**hsp-6 (Heat shock protein hsp-6), Caenorhabditis elegans**

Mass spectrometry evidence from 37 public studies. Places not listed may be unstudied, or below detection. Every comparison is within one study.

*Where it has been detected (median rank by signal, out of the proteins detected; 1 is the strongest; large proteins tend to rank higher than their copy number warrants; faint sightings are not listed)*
• whole animal: no. 66 of 4700 (4 studies, 35 to 110)
• larva: no. 69 of 3300 (1 study)
• young adult: no. 71 of 3000 (4 studies, 36 to 130)
• germline: no. 46 of 720 (1 study)
• L4 larva: no. 110 of 3800 (2 studies, 100 to 110)
• whole body: no. 110 of 3300 (10 studies, middle half 74 to 170)
• dauer larva: no. 110 of 3100 (1 study)
• gonad: no. 100 of 2500 (1 study)
• gravid adult: no. 130 of 3400 (1 study)
• intestine: no. 110 of 2100 (1 study)
• whole organism: no. 160 of 3800 (7 studies, 36 to 200)
• whole worm: no. 120 of 1400 (1 study)
• whole body (Caenorhabditis elegans with Salmonella enterica): no. 74 of 320 (1 study)
• adult worm: no. 200 of 2100 (1 study)
• embryo: no. 230 of 1900 (1 study)

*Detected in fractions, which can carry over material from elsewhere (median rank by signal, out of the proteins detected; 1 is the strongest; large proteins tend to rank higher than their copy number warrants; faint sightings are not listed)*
• larva, soluble fraction: no. 40 of 790 (1 study)
• whole animal, insoluble fraction: no. 100 of 3900 (1 study)
• whole-animal lysate, soluble fraction: no. 140 of 4000 (1 study)
• whole-animal lysate, insoluble fraction: no. 110 of 2700 (1 study)
• L4 larva, mitochondria: no. 250 of 5900 (1 study)
• whole animal, polysomes: no. 210 of 2900 (1 study)

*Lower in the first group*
• adult day 10 vs adult day 1 — single whole adult Caenorhabditis elegans worms — 1.6x (n=10)
• adult day 5 vs adult day 1 — single whole adult Caenorhabditis elegans worms — 1.8x (n=11)
• day 6 vs day 0, wild type — insoluble protein aggregates from Caenorhabditis elegans — 3.3x (n=3)
• added Hsp16.2 vs no added chaperone — insoluble fraction of lysate from non-synchronized hsp-17 deletion Caenorhabditis elegans heated at 37 °C — 1.9x (n=4)
• added Sip1 vs no added chaperone — insoluble fraction of lysate from non-synchronized hsp-17 deletion Caenorhabditis elegans heated at 37 °C — 2.2x (n=4)
• day 15 vs day 1 of adulthood, wild type — whole adult C. elegans worms — 2.2x (n=4)

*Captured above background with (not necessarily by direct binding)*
• GFP-SNA-1 anti-GFP pull-down vs control beads — immunoprecipitates from embryonic extract of Caenorhabditis elegans expressing GFP-tagged SNA-1 — quantified only in SNA-1 pull-down (n=3)
• telomeric DNA (TTAGGC)n pull-down vs control DNA (AGGTCA)n pull-down — biotinylated DNA pull-downs from nuclear-enriched extracts of gravid adult Caenorhabditis elegans — 2.7x (n=8, technical repeats)